Proteome of Strongyloides stercoralis infective third-stage larvae

Strongyloides stercoralis is an intestinal nematode that causes strongyloidiasis and can persist for life through auto-infection. The infective third-stage larvae (iL3) penetrate host skin to start an infection. Here, iL3 were cultured on agar plates from the stool of an infected person, washed, and lysed whole for protein identification.

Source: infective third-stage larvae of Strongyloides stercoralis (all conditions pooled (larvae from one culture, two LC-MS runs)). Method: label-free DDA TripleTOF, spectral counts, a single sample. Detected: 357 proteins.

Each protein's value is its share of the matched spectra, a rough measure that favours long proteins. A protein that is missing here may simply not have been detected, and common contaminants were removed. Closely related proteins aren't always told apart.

1. A0A0K0DZH9 (Myosin-3)  58000 ppm
2. A0AAF5DDP0 (Paramyosin)  31000 ppm
3. A0A0K0ES28 (Major antigen)  26000 ppm
4. A0A0K0EIA0 (Actin)  24000 ppm
5. A0A0K0EJZ6 (Phosphoenolpyruvate carboxykinase)  19000 ppm
6. A0A913I5V3 (Tropomyosin)  16000 ppm
7. A0A0K0E463 (ATP synthase subunit alpha)  16000 ppm
8. A0AAF5CYI0 (arginine kinase)  15000 ppm
9. A0A0K0E2W2 (Myosin head)  14000 ppm
10. A0AAF5DCH9 (ATP synthase subunit beta)  14000 ppm
11. A0AAF5DDC6 (Metalloendopeptidase)  13000 ppm
12. A0A0K0EI07 (Enolase)  13000 ppm
13. A0A0K0E289 (EF-hand domain-containing protein)  12000 ppm
14. A0A0K0DWR6 (Fructose-bisphosphate aldolase)  9600 ppm
15. A0AAF5DFY7 (SCP domain-containing protein)  9100 ppm
16. eft-2 (Elongation factor 1-alpha)  8900 ppm
17. A0A0K0ER14 (Propionyl-CoA carboxylase alpha chain, mitochondrial)  8800 ppm
18. A0AAF5D6H5 (Calponin homolog OV9M)  8600 ppm
19. A0A913HB44 (Troponin T)  8300 ppm
20. A0A0K0E519 (Calcium-transporting ATPase)  8300 ppm
21. A0AAF5CQ87 (Propionyl-CoA carboxylase beta chain, mitochondrial)  8000 ppm
22. A0AAF5DNU7 (Troponin I)  8000 ppm
23. A0A913I9R6 (Ig-like domain-containing protein)  7600 ppm
24. A0AAF5DJM1 (Malate dehydrogenase, mitochondrial)  7600 ppm
25. A0A0K0DVV0 (Malate dehydrogenase)  7600 ppm
26. A0AAF5DHN0 (Protein-lysine N-methyltransferase)  7500 ppm
27. A0A913IF49 (Galectin)  7500 ppm
28. FTT-2 (14-3-3-like protein)  6700 ppm
29. A0AAF5DJX2 (Phosphate carrier protein, mitochondrial)  6500 ppm
30. A0AAF5DK79 (EF-hand domain-containing protein)  6500 ppm
31. A0AAF5CZ07 (Alpha-1,4 glucan phosphorylase)  6200 ppm
32. A0AAF5I4L5 (Galectin)  6000 ppm
33. A0A913IEG1 (Glyceraldehyde-3-phosphate dehydrogenase)  5800 ppm
34. A0AAF5D6F2 (Aspartate aminotransferase)  5500 ppm
35. A0A0K0E9B9 (Ferritin)  5500 ppm
36. A0AAF5CZ95 (Heat shock protein 70)  5400 ppm
37. A0A0K0ECW9 (GLOBIN domain-containing protein)  5400 ppm
38. A0A0K0EJG1 (Voltage-dependent anion-selective channel)  5200 ppm
39. A0A0K0E899 (Protein disulfide-isomerase)  5200 ppm
40. A0A0K0E926 (2-oxoglutarate dehydrogenase, mitochondrial)  5200 ppm
41. A0A0K0EMU7 (Acetyl-CoA hydrolase)  5000 ppm
42. A0AAF5CZL2 (Triosephosphate isomerase)  5000 ppm
43. A0A0K0DZ34 (Heat shock protein 60)  5000 ppm
44. A0AAF5DJ27 (peptidylprolyl isomerase)  4700 ppm
45. A0A0K0EMH4 (Tr-type G domain-containing protein)  4700 ppm
46. A0A0K0E5A6 (Ig-like domain-containing protein)  4700 ppm
47. A0AAF5DPE0 (SCP domain-containing protein)  4500 ppm
48. A0A0K0DW66 (Mitochondrial processing peptidase beta subunit)  4500 ppm
49. A0A0K0EHT4 (Sodium/potassium-transporting ATPase subunit alpha)  4400 ppm
50. A0AAF5D5B8 (Calponin homolog OV9M)  4400 ppm
51. A0A0K0EHB5 (TPR_REGION domain-containing protein)  4400 ppm
52. A0AAF5D8C6 (Aspartate aminotransferase)  4400 ppm
53. A0A0K0ESL1 (Vacuolar proton pump subunit B)  4200 ppm
54. A0A0K0ERT9 (fumarate hydratase)  4200 ppm
55. A0AAF5DGY0 (Uncharacterized protein)  4200 ppm
56. A0AAF5I3R1 (Calponin-homology (CH) domain-containing protein)  4200 ppm
57. A0AAF5CWF6 (Calponin-homology (CH) domain-containing protein)  4200 ppm
58. A0A0K0EBE3 (Phosphoglycerate kinase)  4200 ppm
59. A0A0K0DUF3 (Succinate dehydrogenase [ubiquinone] flavoprotein subunit, mitochondrial)  4100 ppm
60. A0AAF5D765 (Trifunctional enzyme subunit alpha, mitochondrial)  4100 ppm
61. ipgm (2,3-bisphosphoglycerate-independent phosphoglycerate mutase)  4100 ppm
62. A0AAF5CYX5 (Alpha-1,4 glucan phosphorylase)  4100 ppm
63. A0AAF5DCV6 (Col_cuticle_N domain-containing protein)  4100 ppm
64. A0AAF5I2Q4 (glutamate dehydrogenase)  4100 ppm
65. A0AAF5DHI3 (Adenylate kinase isoenzyme 1)  3900 ppm
66. A0A0K0DZ06 (Uncharacterized protein)  3900 ppm
67. A0AAF5CS97 (F-ATPase gamma subunit)  3900 ppm
68. A0A0K0DVE0 (SHSP domain-containing protein)  3700 ppm
69. A0AAF5DJQ8 (Leishmanolysin-like peptidase)  3700 ppm
70. A0AAF5HZ48 (Citrate synthase)  3700 ppm
71. A0A0K0EN92 (Intermediate filament tail domain protein)  3600 ppm
72. A0A0K0DYN6 (Cytochrome b-c1 complex subunit 2, mitochondrial)  3600 ppm
73. A0AAF5HZI5 (Zinc metalloproteinase)  3400 ppm
74. A0AAF5DDS9 (Isocitrate dehydrogenase)  3400 ppm
75. A0AAF5CS81 (Cytosol aminopeptidase domain-containing protein)  3400 ppm
76. A0AAF5DR80 (thioredoxin-dependent peroxiredoxin)  3200 ppm
77. A0A0K0E804 (Pyruvate kinase)  3200 ppm
78. A0A0K0DTL8 (ATP synthase subunit d, mitochondrial)  3200 ppm
79. A0A913HJ29 (Nucleoside diphosphate kinase)  3200 ppm
80. A0A0K0DX81 (Histone H4)  3200 ppm
81. A0A0K0EMQ9 (EF-hand domain-containing protein)  3100 ppm
82. A0A0K0EQF8 (Glyceraldehyde-3-phosphate dehydrogenase)  3100 ppm
83. A0AAF5D426 (Uncharacterized protein)  3100 ppm
84. A0AAF5DIB3 (Phosphatidylserine synthase)  2900 ppm
85. A0A913I1V7 (Sodium/potassium-transporting ATPase subunit beta)  2900 ppm
86. A0A0K0EFC4 (Histone H2B)  2900 ppm
87. A0A0K0EFC5 (Histone H2A)  2900 ppm
88. A0AAF5D678 (EF-hand domain-containing protein)  2900 ppm
89. A0A0K0EHB6 (Cytochrome b-c1 complex subunit Rieske, mitochondrial)  2900 ppm
90. A0A0K0E5K6 (ADF-H domain-containing protein)  2900 ppm
91. A0A0K0EKK3 (methylmalonyl-CoA mutase)  2900 ppm
92. A0A0K0DUQ0 (Fructose-bisphosphate aldolase)  2900 ppm
93. A0AAF5DFU1 (Eukaryotic translation initiation factor 3 subunit C)  2900 ppm
94. A0AAF5D621 (ATP synthase peripheral stalk subunit OSCP, mitochondrial)  2800 ppm
95. A0AAF5CYI7 (pyruvate carboxylase)  2800 ppm
96. A0A0K0DXU5 (Very long-chain specific acyl-CoA dehydrogenase, mitochondrial)  2800 ppm
97. A0A0K0DZ66 (alanine transaminase)  2800 ppm
98. A0A0K0ECZ8 (Succinate--CoA ligase)  2600 ppm
99. A0AAF5DRY9 (glutamate synthase (NADH))  2600 ppm
100. A0AAF5I2X7 (Uncharacterized protein)  2600 ppm
101. A0AAF5D6H8 (Electron transfer flavoprotein subunit alpha)  2600 ppm
102. 14-3-3 (14-3-3)  2400 ppm
103. A0AAF5D1D5 (Stress-associated endoplasmic reticulum protein)  2400 ppm
104. A0AAF5CYW9 (vesicle-fusing ATPase)  2400 ppm
105. btub (Tubulin beta chain)  2400 ppm
106. A0A0K0DYW5 (Glucose-6-phosphate isomerase)  2400 ppm
107. A0A0K0DTC5 (Intermediate filament protein A)  2300 ppm
108. A0A0K0E5M6 (Uncharacterized protein)  2300 ppm
109. A0AAF5I2F1 (Calponin-homology (CH) domain-containing protein)  2300 ppm
110. A0AAF5D4F0 (H(+)-transporting two-sector ATPase)  2300 ppm
111. A0A0K0E5N2 (SCP domain-containing protein)  2100 ppm
112. A0A0K0DSX1 (Transthyretin-like family protein)  2100 ppm
113. A0AAF5DA24 (Malic enzyme)  2100 ppm
114. A0AAF5CVL5 (HSF_DOMAIN domain-containing protein)  2100 ppm
115. A0A0K0ESQ9 (Fructose-1,6-bisphosphatase isozyme 2)  2100 ppm
116. A0A0K0E091 (Dihydrolipoyl dehydrogenase)  2100 ppm
117. A0A0K0EJT4 (acetyl-CoA C-acyltransferase)  2100 ppm
118. A0A0K0E0Z0 (Electron transfer flavoprotein subunit beta)  2100 ppm
119. A0AAF5D0D7 (Alpha/beta hydrolase fold-3 domain-containing protein)  1900 ppm
120. A0A0K0DU50 (ATP synthase subunit b)  1900 ppm
121. A0AAF5I488 (UPAR/Ly6 domain-containing protein)  1900 ppm
122. A0A0K0DSV6 (non-specific serine/threonine protein kinase)  1900 ppm
123. A0A0K0EK34 (glutathione transferase)  1900 ppm
124. A0A0K0DYX3 (DUF998 domain-containing protein)  1900 ppm
125. A0A0K0EH02 (3-ketoacyl-CoA thiolase, mitochondrial)  1900 ppm
126. A0A0K0DVU6 (Acyl-CoA dehydrogenase)  1900 ppm
127. A0AAF5DF43 (Large ribosomal subunit protein uL10)  1900 ppm
128. A0A0K0EFR5 (Phosphotransferase)  1900 ppm
129. A0AAF5HZ20 (Probable enoyl-CoA hydratase, mitochondrial)  1800 ppm
130. A0AAF5CZW5 (Galectin)  1800 ppm
131. A0AAF5CV70 (Profilin)  1800 ppm
132. A0A0K0DW52 (ATP synthase subunit)  1800 ppm
133. A0AAF5D1D2 (Zinc metalloproteinase)  1800 ppm
134. A0A0K0E120 (Inner centromere protein ARK-binding domain-containing protein)  1800 ppm
135. A0AAF5D1S4 (Uncharacterized protein)  1800 ppm
136. A0A0K0ELW4 (Cytochrome c domain-containing protein)  1800 ppm
137. A0AAF5DP52 (V-type proton ATPase subunit E)  1800 ppm
138. A0AAF5DJK0 (Eukaryotic translation initiation factor 2 subunit 1)  1800 ppm
139. A0A0K0E654 (LIM zinc-binding domain-containing protein)  1800 ppm
140. A0AAF5DHQ4 (EGF-like domain-containing protein)  1600 ppm
141. A0AAF5DTK4 (thioredoxin-dependent peroxiredoxin)  1600 ppm
142. A0AAF5CZ82 (4-hydroxyphenylpyruvate dioxygenase)  1600 ppm
143. A0AAF5CWX1 (Succinate dehydrogenase [ubiquinone] iron-sulfur subunit, mitochondrial)  1600 ppm
144. A0A0K0E9Z5 (Uncharacterized protein)  1600 ppm
145. A0A0K0EE47 (Lipocln_cytosolic_FA-bd_dom domain-containing protein)  1600 ppm
146. A0AAF5DR51 (Vinculin)  1600 ppm
147. A0A0K0DSX2 (Transthyretin-like family protein)  1600 ppm
148. A0A0K0EET9 (Elongation factor Tu, mitochondrial)  1600 ppm
149. A0AAF5DG23 (Acetyltransferase component of pyruvate dehydrogenase complex)  1600 ppm
150. A0A0K0EAS7 ((S)-3-amino-2-methylpropionate transaminase)  1600 ppm
151. A0A0K0EAK1 (Isocitrate dehydrogenase)  1600 ppm
152. A0AAF5HXT5 (Uncharacterized protein)  1600 ppm
153. A0AAF5CXM2 (Dihydrolipoyllysine-residue succinyltransferase component of 2-oxoglutarate dehydrogenase complex, mitochondrial)  1600 ppm
154. A0A0K0EHR9 (Acireductone dioxygenase)  1500 ppm
155. A0AAF5D381 (glycogenin glucosyltransferase)  1500 ppm
156. A0A0K0EJX1 (Probable methylmalonate-semialdehyde/malonate-semialdehyde dehydrogenase [acylating], mitochondrial)  1500 ppm
157. A0A0K0E5J6 (Aldedh domain-containing protein)  1500 ppm
158. A0A0K0DXV1 (Lipocln_cytosolic_FA-bd_dom domain-containing protein)  1500 ppm
159. A0AAF5CY08 (Fumarylacetoacetase)  1500 ppm
160. A0A913I904 (Alpha-actinin, sarcomeric)  1500 ppm
161. A0A0K0E1X3 (AB hydrolase-1 domain-containing protein)  1500 ppm
162. A0A0K0ETK8 (Calcium-binding mitochondrial carrier protein Aralar1)  1500 ppm
163. A0AAF5DKY4 (Isocitrate dehydrogenase)  1500 ppm
164. A0A0K0ELE0 (SH3 domain-containing protein)  1300 ppm
165. A0A0K0E2A0 (Mitochondrial dicarboxylate carrier)  1300 ppm
166. A0A0K0EI90 (Lipoprotein)  1300 ppm
167. A0AAF5DF86 (Calmodulin)  1300 ppm
168. A0AAF5I3Z9 (Phosphatidylethanolamine-binding protein)  1300 ppm
169. A0A0K0EIU9 (Heat shock 70 kDa protein cognate 5)  1300 ppm
170. A0A0K0ESQ8 (Uncharacterized protein)  1300 ppm
171. A0A0K0E457 (Glutamate dehydrogenase)  1300 ppm
172. A0A0K0E284 (ADP-ribosylation factor)  1300 ppm
173. A0A0K0EI09 (Cytochrome b-c1 complex subunit 6)  1300 ppm
174. A0A0K0EJW7 (Chondroitin proteoglycan 4 domain-containing protein)  1300 ppm
175. A0AAF5DHQ7 (DUF148 domain-containing protein)  1300 ppm
176. A0A0K0EH71 (DUF148 domain-containing protein)  1300 ppm
177. A0AAF5DGR1 (Large ribosomal subunit protein uL1)  1100 ppm
178. A0AAF5DGL3 (NADH dehydrogenase [ubiquinone] flavoprotein 1, mitochondrial)  1100 ppm
179. A0AAF5DD89 (Ubiquitin-like domain-containing protein)  1100 ppm
180. A0A0K0E466 (ACB domain-containing protein)  1100 ppm
181. A0A0K0EPK1 (Pyruvate kinase)  1100 ppm
182. A0A0K0DSR6 (Trafficking protein particle complex subunit 8)  1100 ppm
183. A0A0K0DTJ4 (Isochorismatase domain-containing protein 1)  1100 ppm
184. A0A0K0E1N0 (Ribos_L4_asso_C domain-containing protein)  1100 ppm
185. A0AAF5I463 (Guanine nucleotide-binding protein subunit beta-1)  1100 ppm
186. A0AAF5DLT4 (V-type proton ATPase subunit F)  1100 ppm
187. A0A0K0E5L9 (Histone H3)  1100 ppm
188. A0AAF5DHV7 (GRIP domain-containing protein)  1100 ppm
189. A0A0K0EKF9 (PDZ domain-containing protein)  1100 ppm
190. A0A0K0EKS3 (Pyruvate dehydrogenase E1 component subunit alpha)  1100 ppm
191. A0A0K0EDK2 (Fatty-acid and retinol-binding protein 1)  1100 ppm
192. A0AAF5DGA7 (Tubulin alpha chain)  1100 ppm
193. A0A0K0ES83 (Multifunctional fusion protein)  1100 ppm
194. A0AAF5D356 (Spectrin beta chain)  1100 ppm
195. A0A0K0E0S9 (ATP-dependent 6-phosphofructokinase)  1100 ppm
196. A0A0K0EK17 (40S ribosomal protein S19)  1100 ppm
197. A0AAF5DEB8 (Aminopeptidase)  1100 ppm
198. A0AAF5DIE4 (phosphoglucomutase (alpha-D-glucose-1,6-bisphosphate-dependent))  1100 ppm
199. A0A0K0EM59 (cGMP-dependent protein kinase)  1100 ppm
200. A0A0K0DY27 (Glutathione transferase)  1100 ppm
201. A0A0K0EQK0 (Heat shock protein 90)  1100 ppm
202. A0A0K0EQI3 (Actin-interacting protein 1)  1100 ppm
203. A0A0K0E132 (ATP synthase subunit e, mitochondrial)  1100 ppm
204. A0A0K0EI70 (NADH dehydrogenase [ubiquinone] 1 beta subcomplex subunit 6)  1100 ppm
205. A0A0K0EMT6 (F-ATPase delta subunit)  1100 ppm
206. A0A0K0E7T0 (transketolase)  1100 ppm
207. A0A0K0E7K3 (Guanine nucleotide-binding protein G(O) subunit alpha)  1100 ppm
208. A0A0K0EIL3 (Uncharacterized protein)  970 ppm
209. A0A0K0DY25 (ADF-H domain-containing protein)  970 ppm
210. A0A0K0EET5 (V-type proton ATPase subunit D)  970 ppm
211. A0AAF5DE57 (Large ribosomal subunit protein P2)  970 ppm
212. A0A0K0EQI7 (Elongation factor 1-beta)  970 ppm
213. A0A0K0ELA9 (SXP/RAL-2 family protein Ani s 5-like cation-binding domain-containing protein)  970 ppm
214. A0A913HH17 (protein-disulfide reductase)  970 ppm
215. A0AAF5CZQ0 (GINS complex subunit 2)  970 ppm
216. COX2 (Cytochrome c oxidase subunit 2)  970 ppm
217. A0A0K0E4Z7 (SXP/RAL-2 family protein Ani s 5-like cation-binding domain-containing protein)  970 ppm
218. A0AAF5DK66 (cAMP-dependent protein kinase regulatory subunit)  970 ppm
219. A0AAF5DIM6 (40S ribosomal protein S8)  970 ppm
220. A0AAF5CY75 (C2H2-type domain-containing protein)  970 ppm
221. A0A0K0EK02 (Katanin p80 subunit C-terminal domain-containing protein)  970 ppm
222. A0A0K0E664 (PKS_ER domain-containing protein)  970 ppm
223. A0AAF5DFU3 (DNA_mis_repair domain-containing protein)  970 ppm
224. A0AAF5DD42 (10 kDa heat shock protein, mitochondrial)  970 ppm
225. A0AAF5CYN7 (Origin recognition complex subunit 2)  970 ppm
226. A0A0K0DWH2 (phosphoacetylglucosamine mutase)  970 ppm
227. A0A0K0E421 (Prohibitin)  970 ppm
228. A0A0K0E4A1 (LIM zinc-binding domain-containing protein)  970 ppm
229. A0A0K0E7H5 (NADH dehydrogenase [ubiquinone] 1 alpha subcomplex subunit 10, mitochondrial)  970 ppm
230. A0A0K0ED26 (Aquaporin)  970 ppm
231. sod-1 (Superoxide dismutase)  970 ppm
232. A0A913HU74 (Polyprotein allergen nematode domain-containing protein)  970 ppm
233. A0AAF5D0U6 (Small ribosomal subunit protein uS5)  970 ppm
234. A0AAF5DDA9 (Glutathione peroxidase)  970 ppm
235. A0AAF5D0I4 (Fibronectin type-III domain-containing protein)  970 ppm
236. A0A913HXC7 (Calpain catalytic domain-containing protein)  970 ppm
237. A0A0K0EKE1 (Uncharacterized protein)  970 ppm
238. A0A0K0DZ18 (Cytochrome c oxidase subunit 5A, mitochondrial)  970 ppm
239. A0AAF5D0U0 (SH2 domain-containing protein)  970 ppm
240. A0AAF5D8R5 (ATP synthase F(0) complex subunit e, mitochondrial)  810 ppm
241. A0AAF5CZQ4 (3-hydroxyacyl-CoA dehydrogenase NAD binding domain-containing protein)  810 ppm
242. A0A0K0DZK0 (Glutathione peroxidase)  810 ppm
243. A0A0K0DZY5 (Proteasome subunit alpha type)  810 ppm
244. A0A0K0E2Z8 (Senescence domain-containing protein)  810 ppm
245. A0A0K0E785 (Cysteine synthase)  810 ppm
246. A0A0K0EP84 (Glyco_hydro2_C5 domain-containing protein)  810 ppm
247. A0A0K0ESD2 (Calsequestrin)  810 ppm
248. A0A0K0ESF4 (Malate dehydrogenase)  810 ppm
249. A0AAF5DDZ6 (Phosphatidylinositol transfer protein)  810 ppm
250. A0AAF5DDZ7 (Adenylate kinase)  810 ppm
251. A0A0K0E7P7 (Large ribosomal subunit protein uL16)  810 ppm
252. A0A0K0EGJ6 (Peptidyl-prolyl cis-trans isomerase)  810 ppm
253. A0A0K0DXN2 (Gelsolin-like domain-containing protein)  810 ppm
254. A0A0K0EPJ1 (Phosphatidylethanolamine-binding protein)  810 ppm
255. A0A0K0ESR1 (GLOBIN domain-containing protein)  810 ppm
256. A0AAF5CSI3 (Cytochrome b561 domain-containing protein)  810 ppm
257. A0AAF5CZC5 (UBC core domain-containing protein)  810 ppm
258. A0A0K0EL30 (Glutamine synthetase)  810 ppm
259. A0A0K0ERA5 (Heat shock protein 70)  810 ppm
260. A0A0K0DYG0 (TLDc domain-containing protein)  810 ppm
261. A0AAF5D666 (ornithine aminotransferase)  810 ppm
262. A0AAF5DEY1 (Beta-ureidopropionase)  810 ppm
263. A0A0K0EB55 (Glycogen [starch] synthase)  810 ppm
264. A0AAF5DEU9 (Isocitrate dehydrogenase)  810 ppm
265. A0AAF5DH97 (Carboxypeptidase)  810 ppm
266. A0AAF5DLC2 (Rab GDP dissociation inhibitor)  810 ppm
267. A0AAF5DDS1 (RRM domain-containing protein)  810 ppm
268. A0AAF5D4Y0 (MICOS complex subunit MIC10)  810 ppm
269. A0A0K0EKC5 (NADH-ubiquinone oxidoreductase 75 kDa subunit, mitochondrial)  810 ppm
270. A0A0K0EFA3 (Adenylyl cyclase-associated protein)  810 ppm
271. A0A0K0E6V9 (V-type proton ATPase subunit C)  810 ppm
272. A0A0K0E4I3 (Ig-like domain-containing protein)  810 ppm
273. A0AAF5HY99 (Cytochrome b-c1 complex subunit 7)  810 ppm
274. A0AAF5DR66 (Col_cuticle_N domain-containing protein)  810 ppm
275. A0AAF5CWF1 (Triosephosphate isomerase)  650 ppm
276. A0AAF5D6A8 (FERM domain-containing protein)  650 ppm
277. A0AAF5D701 (DnaJ homolog subfamily C member 21)  650 ppm
278. A0AAF5CQ76 (5'-AMP-activated protein kinase subunit beta-1)  650 ppm
279. A0A0K0DTE1 (EF1_GNE domain-containing protein)  650 ppm
280. A0A0K0DX37 (Methylmalonyl-CoA epimerase, mitochondrial)  650 ppm
281. A0A0K0E3W1 (RRM domain-containing protein)  650 ppm
282. A0AAF5I4A7 (L-dopachrome isomerase)  650 ppm
283. A0AAF5D7N2 (Nucleosome assembly protein)  650 ppm
284. A0AAF5D2E4 (Proteasome subunit alpha type-4)  650 ppm
285. A0A0K0ERZ5 (cathepsin X)  650 ppm
286. A0A0K0ERJ6 (Glycerol-3-phosphate dehydrogenase)  650 ppm
287. A0A0K0EE55 (Acyl carrier protein)  650 ppm
288. A0A0K0EBN5 (Pyruvate dehydrogenase E1 component subunit beta)  650 ppm
289. A0A0K0EB06 (BHLH domain-containing protein)  650 ppm
290. A0A0K0E0B4 (D-lactate dehydratase)  650 ppm
291. A0AAF5I4Q7 (Calcium-transporting ATPase)  650 ppm
292. A0A0K0ENL1 (NADH dehydrogenase [ubiquinone] 1 alpha subcomplex subunit 9, mitochondrial)  650 ppm
293. A0A0K0DWB4 (GTP-binding nuclear protein)  650 ppm
294. A0A0K0EHV5 (Carbonic anhydrase)  650 ppm
295. A0A0K0EDP7 (Ras suppressor protein 1)  650 ppm
296. A0A0K0E0B3 (NADH dehydrogenase [ubiquinone] 1 alpha subcomplex subunit 2)  650 ppm
297. A0A0K0E0A8 (Proteasome subunit alpha type)  650 ppm
298. A0A0K0DZJ4 (L-lactate dehydrogenase)  650 ppm
299. A0A0K0DY53 (Senescence domain-containing protein)  650 ppm
300. A0A0K0EQW7 (V-type proton ATPase subunit H)  650 ppm
301. A0A0K0ELK1 (Cytochrome c domain-containing protein)  650 ppm
302. A0A0K0E9C8 (Ras-related protein Rab-11A)  650 ppm
303. A0A0K0DWB2 (Coronin)  650 ppm
304. A0AAF5DKU4 (Death domain-containing protein)  650 ppm
305. A0AAF5DFI0 (eEF-1B gamma)  650 ppm
306. A0A0K0DXQ5 (Rhodanese domain-containing protein)  650 ppm
307. A0A0K0DYH8 (Isocitrate dehydrogenase)  650 ppm
308. A0A0K0EI97 (RNA helicase)  650 ppm
309. A0A0K0EBN9 (NADH dehydrogenase [ubiquinone] iron-sulfur protein 3, mitochondrial)  650 ppm
310. A0A0K0EMA2 (phenylalanine 4-monooxygenase)  650 ppm
311. A0AAF5DD03 (Calreticulin)  650 ppm
312. A0AAF5DNM7 (Uncharacterized protein)  650 ppm
313. A0AAF5DPZ8 (long-chain-fatty-acid--CoA ligase)  650 ppm
314. A0AAF5I2I1 (acetyl-CoA C-acetyltransferase)  650 ppm
315. A0A0K0ER32 (Serine/threonine-protein phosphatase 2A regulatory subunit A)  650 ppm
316. A0A0K0E7X0 (UTP--glucose-1-phosphate uridylyltransferase)  490 ppm
317. A0A0K0ECD3 (Large ribosomal subunit protein uL14)  490 ppm
318. A0A0K0EDK0 (Small ribosomal subunit protein uS17)  490 ppm
319. A0A0K0EDM3 (CX domain-containing protein)  490 ppm
320. A0A0K0EFW0 (M20_dimer domain-containing protein)  490 ppm
321. A0A0K0EKN8 (60S ribosomal protein L13)  490 ppm
322. A0A0K0EMK2 (PH domain-containing protein)  490 ppm
323. A0A0K0EN68 (EGF-like domain-containing protein)  490 ppm
324. A0AAF5DMF4 (Aa_trans domain-containing protein)  490 ppm
325. A0AAF5DEH6 (Large ribosomal subunit protein uL18)  490 ppm
326. A0A0K0EPM2 (COX6C domain-containing protein)  490 ppm
327. A0AAF5I2E7 (DNA-directed RNA polymerase subunit)  490 ppm
328. A0AAF5DD78 (Ig-like domain-containing protein)  490 ppm
329. A0AAF5D9Z8 (Large ribosomal subunit protein eL31)  490 ppm
330. A0AAF5D9G8 (inorganic diphosphatase)  490 ppm
331. A0AAF5D1I7 (Uncharacterized protein)  490 ppm
332. A0AAF5CYS8 (Signal recognition particle 54 kDa protein)  490 ppm
333. A0A0K0ET79 (Large ribosomal subunit protein eL38)  490 ppm
334. A0A0K0E942 (Glutaredoxin domain-containing protein)  490 ppm
335. A0A0K0E9K9 (AAA domain-containing protein)  490 ppm
336. A0A0K0E226 (Succinate-semialdehyde dehydrogenase, mitochondrial)  490 ppm
337. A0A0K0E7K2 (NADH dehydrogenase [ubiquinone] 1 beta subcomplex subunit 11, mitochondrial)  490 ppm
338. A0A0K0EAQ1 (Small ribosomal subunit protein eS1)  490 ppm
339. A0A0K0EHJ3 (Superoxide dismutase)  490 ppm
340. A0AAF5D6G5 (FERM domain-containing protein)  490 ppm
341. A0AAF5DGH0 (ABC transporter domain-containing protein)  490 ppm
342. A0AAF5DHF5 (60S ribosomal protein L3)  490 ppm
343. A0AAF5I218 (Galectin)  490 ppm
344. A0AAF5I2W0 (ZM domain-containing protein)  490 ppm
345. A0A0K0DZE9 (SCP domain-containing protein)  490 ppm
346. A0AAF5DK54 (H(+)-transporting two-sector ATPase)  490 ppm
347. A0A0K0ESQ6 (3-oxoacyl-[acyl-carrier-protein] reductase)  490 ppm
348. A0A0K0E469 (glutaryl-CoA dehydrogenase (ETF))  490 ppm
349. A0A0K0EBH1 (SHSP domain-containing protein)  490 ppm
350. A0A0K0DTF0 (Large ribosomal subunit protein uL6)  490 ppm
351. A0A0K0DXJ5 (Myofilin)  490 ppm
352. A0A0K0DXS8 (NADH dehydrogenase [ubiquinone] 1 beta subcomplex subunit 9)  490 ppm
353. A0A0K0E0H9 (cystathionine gamma-lyase)  490 ppm
354. A0A0K0E1E9 (NIPSNAP domain-containing protein)  490 ppm
355. A0A0K0E2A1 (Proteasome subunit alpha type)  490 ppm
356. A0A0K0E3S7 (Alpha N-terminal protein methyltransferase 1)  490 ppm
357. A0AAF5DQQ5 (C2H2-type domain-containing protein)  490 ppm

The most abundant proteins are body-wall muscle components, including myosin, paramyosin, actin, tropomyosin and troponins, together with energy-metabolism enzymes such as phosphoenolpyruvate carboxykinase, arginine kinase and ATP synthase subunits. Families linked to parasitism also rank high: a metalloendopeptidase, SCP domain-containing proteins and galectins. Abundance here comes from spectral counts, given as each protein's share of all spectra rather than as amounts, which tend to favour large proteins. All larvae came from one culture from a single infected person, analysed in two LC-MS runs, so the runs are technical repeats rather than independent samples.